**SAH1 Adenosylhomocysteinase in Candida albicans [P83783]**

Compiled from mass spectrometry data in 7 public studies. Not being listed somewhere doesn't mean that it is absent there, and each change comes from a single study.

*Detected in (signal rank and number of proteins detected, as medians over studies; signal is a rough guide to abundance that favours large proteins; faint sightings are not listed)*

- cultured cells	no. 25 of 3400 (4 studies, 10 to 93)
- bone marrow-derived macrophages (Mus musculus with Candida albicans)	no. 300 of 9300 (1 study)

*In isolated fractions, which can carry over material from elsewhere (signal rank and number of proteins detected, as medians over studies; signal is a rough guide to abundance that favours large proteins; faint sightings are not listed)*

- biofilm, extracellular vesicles	no. 42 of 400 (1 study)
- cultured cells, mitochondria	no. 580 of 2000 (1 study)

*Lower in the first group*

- Lee medium vs YNB minimal medium, in Candida albicans SC5314 cells: 1.9-fold (n=4)
- Spider medium vs YNB minimal medium, in Candida albicans SC5314 cells: 3.3-fold (n=4)